LOC100791245 (Peptidase A1 domain-containing protein), Glycine max [K7MQS3]

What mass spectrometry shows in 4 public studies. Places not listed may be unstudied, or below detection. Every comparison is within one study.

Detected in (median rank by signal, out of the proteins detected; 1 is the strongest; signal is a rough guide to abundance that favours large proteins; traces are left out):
• leaf — #580 of 1900 (3 studies, 550 to 1000)
• root — #3600 of 5500 (1 study)

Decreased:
• low phosphate vs high phosphate [first trifoliate leaves of soybean (Williams 82) seedlings grown hydroponically]: 2-fold (n=3)
• flooding (2 days) vs non-flooded, in wild type [roots including hypocotyl of 4-day-old soybean seedlings, cultivar Enrei]: quantified only in WT control (n=3)
• flooding (2 days) vs non-flooded, in mutant line [roots including hypocotyl of 4-day-old soybean seedlings, flooding-tolerant mutant line]: 6.8-fold (n=3)